**Uncharacterized protein P8B7.26 (SPBP8B7.26), Schizosaccharomyces pombe**

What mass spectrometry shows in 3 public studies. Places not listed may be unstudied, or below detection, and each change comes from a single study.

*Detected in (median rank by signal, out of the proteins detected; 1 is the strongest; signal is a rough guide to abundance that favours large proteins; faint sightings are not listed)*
cultured cells: #2400 of 3600 (1 study)

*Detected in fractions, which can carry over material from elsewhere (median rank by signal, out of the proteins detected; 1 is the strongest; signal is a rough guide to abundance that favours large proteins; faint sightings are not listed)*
cultured cells, culture medium: #580 of 2800 (1 study)

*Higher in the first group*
phosphate-free medium for 4 h vs before starvation [Schizosaccharomyces pombe whole-cell lysates]: 1.5×
phosphate-free medium for 8 h vs before starvation [Schizosaccharomyces pombe whole-cell lysates]: 1.7×
phosphate-free medium for 12 h vs before starvation [Schizosaccharomyces pombe whole-cell lysates]: 1.6×
phosphate-free medium for 24 h vs before starvation [Schizosaccharomyces pombe whole-cell lysates]: 1.4×